Membrane-bound lysozyme inhibitor of C-type lysozyme (mliC) in Escherichia coli

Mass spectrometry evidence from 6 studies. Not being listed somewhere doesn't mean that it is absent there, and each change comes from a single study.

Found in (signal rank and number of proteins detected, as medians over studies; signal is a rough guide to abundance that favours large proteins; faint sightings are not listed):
  biofilm [rank 1300 of 2500 (1 study)]

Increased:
  sdsR deletion vs wild type — Escherichia coli K-12 MG1655 cells grown in Gutnick minimal medium and nitrogen-starved for 24 h — 1.5× (n=3)
  hfq deletion vs wild type — Escherichia coli K-12 MG1655 cells grown in Gutnick minimal medium and nitrogen-starved for 24 h — 1.3× (n=3)
  nitroxoline-resistant mutant M1 vs wild type — Escherichia coli ATCC 25922 grown to early stationary phase in Mueller-Hinton broth — 2.2× (n=4)

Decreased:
  5x rnpA49 amplification vs rnpA49 parent, both at 40 C — Escherichia coli K-12 MG1655 cultures — 1.3× (n=2)
  glucose plus casamino acids vs glucose only, strain LY177 — Escherichia coli cells grown in M9 minimal medium — quantified only in LY177 glucose (n=3)
  tolC ybjP double deletion vs wild type, exponential phase — Escherichia coli BW25113 cells grown in Mueller Hinton broth, exponential phase — 2.9× (n=3)